aspP (ADP-ribose pyrophosphatase), Pseudomonas aeruginosa

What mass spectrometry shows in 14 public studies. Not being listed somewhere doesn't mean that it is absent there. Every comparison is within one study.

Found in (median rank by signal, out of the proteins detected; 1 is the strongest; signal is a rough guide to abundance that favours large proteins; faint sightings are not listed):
- cultured cells; no. 1000 of 2800 (11 studies, middle half 870 to 1400)
- cultured cells (Pseudomonas aeruginosa with Pseudomonas phage phiKZ); no. 1200 of 3000 (2 studies, 690 to 1700)
- cultured cells (Pseudomonas aeruginosa with Pseudomonas phage WCHPA-P1); no. 1300 of 3400 (1 study)
- intracellular in epithelial cells (Pseudomonas aeruginosa with Homo sapiens); no. 1600 of 4200 (1 study)

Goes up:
- oxaborole-resistant mutant 5 vs wild type — Pseudomonas aeruginosa cultured in LB medium to early stationary phase — quantified only in Mutant 5 (n=4)
- oxaborole-resistant mutant 7 vs wild type — Pseudomonas aeruginosa cultured in LB medium to early stationary phase — quantified only in Mutant 7 (n=4)
- oxaborole-resistant mutant 10 vs wild type — Pseudomonas aeruginosa cultured in LB medium to early stationary phase — quantified only in Mutant 10 (n=4)
- oxaborole-resistant mutant 11 vs wild type — Pseudomonas aeruginosa cultured in LB medium to early stationary phase — quantified only in Mutant 11 (n=4)
- nutrient-replete growth vs 48 h nitrogen starvation — Pseudomonas aeruginosa UCBPP-PA14 cells in MOPS minimal medium — 3.1-fold (n=4)